**Wdr90 WD repeat-containing protein 90 in Mus musculus**

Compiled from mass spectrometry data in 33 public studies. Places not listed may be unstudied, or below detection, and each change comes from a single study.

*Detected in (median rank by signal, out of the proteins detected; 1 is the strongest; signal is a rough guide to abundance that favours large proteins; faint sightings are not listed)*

Th17 cells [rank 2200 of 6000 (1 study)]
spermatocytes [rank 2400 of 7000 (1 study)]
spermatogonia [rank 2900 of 5900 (2 studies, 2400 to 3400)]
Th2 cells [rank 3300 of 7200 (2 studies, 2600 to 3900)]
mIMCD3 cells [rank 3000 of 5400 (1 study)]
round spermatids [rank 3400 of 7000 (1 study)]
B cells [rank 3600 of 7500 (1 study)]
MIN6 cells [rank 3900 of 8300 (1 study)]
blood progenitor cells [rank 4100 of 8300 (1 study)]
AML cells [rank 3400 of 5600 (1 study)]
neocortex [rank 3500 of 5100 (1 study)]
mini-oocytes [rank 3800 of 6000 (1 study)]
lymph node T cells [rank 4200 of 7000 (1 study)]
B16 cells [rank 3800 of 5600 (1 study)]
testis [rank 4700 of 8400 (3 studies, 3900 to 4900)]
CD8 T cells [rank 5000 of 7400 (2 studies, 4700 to 5400)]

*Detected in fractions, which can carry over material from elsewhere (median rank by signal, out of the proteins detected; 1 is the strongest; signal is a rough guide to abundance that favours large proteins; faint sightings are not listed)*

B16-F10 cells, protein aggregates [rank 310 of 1400 (1 study)]

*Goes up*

splenic follicular B cells from mice, sorted and activated in culture with anti-IgM and IL-4 for 24 h; Myc knockout vs control: 1.7-fold (n=3)
B cells purified from lymph nodes of adult C57BL/6 mice; anti-CD40 + IL-4 (40 h) vs naive: 1.5-fold (n=3)
B cells purified from lymph nodes of adult C57BL/6 mice; anti-IgM (40 h) vs naive: 2.8-fold (n=3)
B cells purified from lymph nodes of adult C57BL/6 mice; anti-IgM + anti-CD40 (40 h) vs naive: 2.7-fold (n=3)
B cells purified from lymph nodes of adult C57BL/6 mice; anti-IgM + anti-CD40 + IL-4 (40 h) vs naive: 2.9-fold (n=3)
B cells purified from lymph nodes of adult C57BL/6 mice; anti-IgM + IL-4 (40 h) vs naive: 2.8-fold (n=3)
membrane fraction of bone marrow cells from INR leukemic mice cultured ex vivo; methyl beta-cyclodextrin (6 h) vs vehicle: 1.5-fold (n=3)
CD8+ T cells from wild-type mice; CD3/CD28 stimulation for 48 h vs not stimulated, Foxk1 knockout: 1.9-fold (n=4)
decellularized extracellular matrix of colon from mice; DSS colitis day 80 vs healthy: 3.6-fold (n=5)
oocyte-like cells (mini-oocytes) induced in culture from mouse embryonic stem cells vs fully grown oocytes collected from ovaries of mice; 4F mini-oocytes (day 21) vs in vivo fully grown oocytes: 1.7-fold (n=3)
sorted male germ cells from mouse testis; round spermatids vs late diplotene spermatocytes: 1.6-fold (n=3)

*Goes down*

splenic CD23+ B cells from mice, purified and stimulated in vitro; TLR9 ligand added vs none, in wild-type B cells stimulated with anti-IgM and anti-CD40: 1.6-fold (n=4)
splenic CD23+ B cells from mice, purified and stimulated in vitro; TLR9 ligand added vs none, in Rock1 knockout B cells stimulated with anti-IgM and anti-CD40: 1.7-fold (n=4)
membrane fraction of bone marrow cells from INR leukemic mice co-cultured with bone marrow endothelial cells; Compound 27 Elovl1 inhibitor (7 days) vs vehicle: 1.5-fold (n=3)
primary CD4+ T cells from mice transduced with an empty vector; CD3/CD28 activation for 24 h vs non-stimulated, empty vector: 1.5-fold (n=4)
immortalized adult-derived mouse microglial (IMG) cells; LPS (24 h) vs untreated, in wild type cells: 1.8-fold (n=3)
immortalized adult-derived mouse microglial (IMG) cells; LPS (24 h) vs untreated, in Kdm5b knockout cells: 2-fold (n=3)
mouse MBEC4 brain microvascular endothelial cells; low arginine vs normal arginine medium, both with GCN2iB: 1.7-fold (n=3)
mouse MBEC4 brain microvascular endothelial cells; GCN2iB vs DMSO, in low arginine medium: 1.7-fold (n=3)
oocytes isolated from mouse ovaries; postnatal day 5 vs day 2: 3.2-fold (n=6)
subcutaneous white adipose tissue of male C57BL/6J mice; cold (5 °C) vs thermoneutral (30 °C), 3 weeks: 1.6-fold (n=5)

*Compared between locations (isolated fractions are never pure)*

mouse neural stem cells; nucleus vs whole cell input: 1.6-fold higher (n=4)

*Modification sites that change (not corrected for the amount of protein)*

S16 phosphorylation (Q6ZPG2): ULK1/ULK2 double knockout mouse embryonic fibroblasts; HBSS starvation (1 h) vs fed DMEM, in ULK1-re-expressing cells: 2.1-fold higher (n=5)
S16 phosphorylation (Q6ZPG2): quiescent primary lung fibroblasts from mice, grown to confluence in culture; 32 °C vs 37 °C, both in 350 mOsm/l medium: 1.4-fold higher (n=2)
S20 phosphorylation (Q6ZPG2): mouse Ba/F3 pro-B cells expressing JAK2 V617F; Ybx1 shRNA knockdown vs non-targeting shRNA: 3.8-fold lower (n=4)
S20 phosphorylation (Q6ZPG2): ULK1/ULK2 double knockout mouse embryonic fibroblasts; HBSS starvation (1 h) vs fed DMEM, in ULK1-re-expressing cells: 1.5-fold higher (n=5)
S20 phosphorylation (Q6ZPG2): quiescent primary lung fibroblasts from mice, grown to confluence in culture; 32 °C vs 37 °C, both in 350 mOsm/l medium: 1.5-fold higher (n=2)